## Danio rerio vps16 (Vacuolar protein sorting-associated protein 16 homolog)

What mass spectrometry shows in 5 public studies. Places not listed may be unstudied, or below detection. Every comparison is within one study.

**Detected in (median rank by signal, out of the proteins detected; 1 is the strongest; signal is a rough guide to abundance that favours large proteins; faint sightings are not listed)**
* larval trunk — no. 3400 of 6800 (1 study)
* sperm — no. 3300 of 4700 (1 study)
* PAC2 cells — no. 3900 of 6400 (1 study)
* atrium — no. 3600 of 5300 (1 study)
* larva — no. 4200 of 6000 (1 study)

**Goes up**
* zebrafish PAC2 embryonic cell line cultured cells; day 28 (late stationary phase) vs day 4 (early exponential phase): 1.6x (n=3)